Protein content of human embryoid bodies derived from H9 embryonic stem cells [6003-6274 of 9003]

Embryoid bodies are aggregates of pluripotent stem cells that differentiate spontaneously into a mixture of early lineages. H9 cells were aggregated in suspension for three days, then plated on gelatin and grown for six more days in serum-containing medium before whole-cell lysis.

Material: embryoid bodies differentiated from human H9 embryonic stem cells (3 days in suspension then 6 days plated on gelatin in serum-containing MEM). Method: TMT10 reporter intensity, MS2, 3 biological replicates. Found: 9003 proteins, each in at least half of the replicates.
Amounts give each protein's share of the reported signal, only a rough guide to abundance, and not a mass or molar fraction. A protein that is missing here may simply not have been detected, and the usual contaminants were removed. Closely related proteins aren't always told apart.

LCORL: 23 ppm
MLLT10: 23 ppm
OPA3: 23 ppm
DOHH: 23 ppm
PROSER1: 23 ppm
THBS3: 23 ppm
TRIT1: 22 ppm
TMA7/TMA7B: 22 ppm
ZNF143: 22 ppm
RNF25: 22 ppm
ZCCHC9: 22 ppm
TBC1D22B: 22 ppm
PHYHD1: 22 ppm
LAMTOR3: 22 ppm
DSTYK: 22 ppm
NR2C1: 22 ppm
INTS15: 22 ppm
SCAI: 22 ppm
ITGA4: 22 ppm
BRMS1L: 22 ppm
PLEKHF2: 22 ppm
CDK2AP1: 22 ppm
TGFB1: 22 ppm
TPRG1L: 22 ppm
PRKCQ: 22 ppm
SLC35A4: 22 ppm
AMFR: 22 ppm
IFFO2: 22 ppm
ZSWIM8: 22 ppm
RNF169: 22 ppm
SMG5: 22 ppm
NDUFAF1: 22 ppm
MLKL: 22 ppm
CYB5A: 22 ppm
SPON1: 22 ppm
MBLAC2: 22 ppm
WNT5B: 22 ppm
GEMIN8: 22 ppm
NUDT2: 22 ppm
GFRA1: 22 ppm
EEF1AKMT2: 22 ppm
CFAP97: 22 ppm
ZNF90: 22 ppm
SDC4: 22 ppm
SGF29: 22 ppm
ETNK1: 22 ppm
VANGL1: 22 ppm
PPP2CB: 22 ppm
LZTR1: 22 ppm
DNAJC5: 22 ppm
DUS1L: 22 ppm
TMOD2: 22 ppm
TRERF1: 22 ppm
SNCB: 22 ppm
CKS1B: 22 ppm
DLK1: 22 ppm
TFAP4: 22 ppm
ECSIT: 22 ppm
ABHD17B: 22 ppm
ARL5A: 22 ppm
BLOC1S3: 22 ppm
MEX3C: 22 ppm
KCTD15: 22 ppm
NAXD: 22 ppm
DDR1: 22 ppm
LCMT2: 22 ppm
PTGR3: 22 ppm
RHOC: 22 ppm
SEC14L1: 22 ppm
ZFX/ZFY: 22 ppm
TAOK3: 22 ppm
SSH2: 22 ppm
C1orf52: 22 ppm
KIFAP3: 22 ppm
VMA12: 22 ppm
ARMH3: 22 ppm
LAGE3: 22 ppm
MFHAS1: 22 ppm
CFAP418: 22 ppm
TCEAL8: 22 ppm
TUBB4A: 22 ppm
JAK1: 22 ppm
SYT7: 22 ppm
PTCD2: 22 ppm
PSMG4: 22 ppm
NEK6: 22 ppm
ICAM1: 22 ppm
ZDHHC3: 22 ppm
INPP5K: 22 ppm
KLHL11: 22 ppm
PSEN1: 22 ppm
PLEKHO1: 21 ppm
CTNNBIP1: 21 ppm
SYNPO: 21 ppm
SHISA2: 21 ppm
RIOX2: 21 ppm
SYNPO2: 21 ppm
PTDSS1: 21 ppm
PTTG1/PTTG2: 21 ppm
PLEKHA2: 21 ppm
WASHC2C: 21 ppm
HS2ST1: 21 ppm
PYGO2: 21 ppm
SCAP: 21 ppm
OLFML3: 21 ppm
SENP2: 21 ppm
MMAA: 21 ppm
PATJ: 21 ppm
IFIT3: 21 ppm
DGKZ: 21 ppm
NLRX1: 21 ppm
BORCS7: 21 ppm
NGRN: 21 ppm
TEAD1: 21 ppm
TMCO3: 21 ppm
PAPPA: 21 ppm
PHACTR2: 21 ppm
ADSS1: 21 ppm
FMN2: 21 ppm
PPP1CC: 21 ppm
LACTB: 21 ppm
ARFRP1: 21 ppm
ICE1: 21 ppm
TGIF1: 21 ppm
EFNA5: 21 ppm
ATP11A: 21 ppm
LMTK2: 21 ppm
TLE1: 21 ppm
KIAA1755: 21 ppm
POLR2I: 21 ppm
GXYLT1: 21 ppm
AP3M2: 21 ppm
PSD3: 21 ppm
SF3B5: 21 ppm
FAM8A1: 21 ppm
UNC119: 21 ppm
ARHGAP32: 21 ppm
RNF123: 21 ppm
CRTC3: 21 ppm
NR2F6: 21 ppm
TEX264: 21 ppm
SGPP1: 21 ppm
VPS13B: 21 ppm
ITPKC: 21 ppm
ITGB3: 21 ppm
COX7B: 21 ppm
MMADHC: 21 ppm
DAPL1: 21 ppm
COMMD1: 21 ppm
INIP: 21 ppm
ZCCHC17: 21 ppm
HSD17B8: 21 ppm
DNTTIP1: 21 ppm
TLE5: 21 ppm
MT-ATP6: 21 ppm
ANKRD26: 21 ppm
DYM: 21 ppm
PTGES: 21 ppm
APH1A: 21 ppm
PCGF2: 21 ppm
SLC16A10: 21 ppm
SMARCA2: 21 ppm
TMEM41B: 21 ppm
TSR2: 21 ppm
RUSF1: 21 ppm
ING1: 21 ppm
RTN4: 21 ppm
IFT25: 21 ppm
TENM4: 21 ppm
FAS: 21 ppm
FAM171A1: 21 ppm
FZD2: 20 ppm
TSTD2: 20 ppm
BLOC1S4: 20 ppm
RC3H1: 20 ppm
DCAF5: 20 ppm
DSE: 20 ppm
THSD4: 20 ppm
THTPA: 20 ppm
MMS22L: 20 ppm
SMAP2: 20 ppm
SOX21: 20 ppm
OXNAD1: 20 ppm
FRZB: 20 ppm
PRMT6: 20 ppm
GDE1: 20 ppm
HSPB8: 20 ppm
KCNAB2: 20 ppm
PTX3: 20 ppm
SPCS1: 20 ppm
CCDC177: 20 ppm
KLHL4: 20 ppm
LPXN: 20 ppm
SFT2D3: 20 ppm
CA14: 20 ppm
CNNM3: 20 ppm
L3MBTL3: 20 ppm
PAN2: 20 ppm
RPP14: 20 ppm
TRMT61A: 20 ppm
SHQ1: 20 ppm
KIAA0930: 20 ppm
COX11: 20 ppm
DDR2: 20 ppm
NBEAL2: 20 ppm
B4GALT1: 20 ppm
PPT2: 20 ppm
NAALAD2: 20 ppm
SEC61G: 20 ppm
EVI5: 20 ppm
GLCCI1: 20 ppm
BAD: 20 ppm
CLUAP1: 20 ppm
RFXAP: 20 ppm
CENPM: 20 ppm
PLEKHA8: 20 ppm
DTD2: 20 ppm
PFKFB2: 20 ppm
ZNF787: 20 ppm
DPH2: 20 ppm
COX15: 20 ppm
ELP6: 20 ppm
TRMU: 20 ppm
HDHD3: 20 ppm
BCL2L1: 20 ppm
MKRN1: 20 ppm
ZFYVE21: 20 ppm
SELENOW: 20 ppm
RASGRF2: 20 ppm
PCBP4: 20 ppm
TMEM192: 20 ppm
STX6: 20 ppm
BST2: 20 ppm
CDC6: 20 ppm
STK25: 20 ppm
RIN1: 20 ppm
FAM171A2: 20 ppm
CAMKV: 20 ppm
CROT: 20 ppm
UPRT: 20 ppm
CRYL1: 20 ppm
THEM6: 20 ppm
BNIP2: 20 ppm
KAT14: 20 ppm
PDRG1: 20 ppm
P4HTM: 20 ppm
VMP1: 20 ppm
ABHD6: 20 ppm
PIK3CD: 20 ppm
SLC25A17: 20 ppm
PNMA1: 20 ppm
ZC4H2: 20 ppm
C1orf50: 20 ppm
CRELD1: 20 ppm
POLR3H: 20 ppm
IFNGR1: 20 ppm
FAM120C: 20 ppm
KDM8: 20 ppm
TFPI2: 20 ppm
MRPL35: 20 ppm
TOMM6: 20 ppm
UCK1: 20 ppm
ZNF706: 20 ppm
CTSL: 20 ppm
IDH3G: 20 ppm
OSBPL2: 20 ppm
FRMD4A: 20 ppm
ABCB10: 20 ppm
LSAMP: 20 ppm
ADGRV1: 20 ppm
ZFYVE26: 20 ppm
APBA1: 19 ppm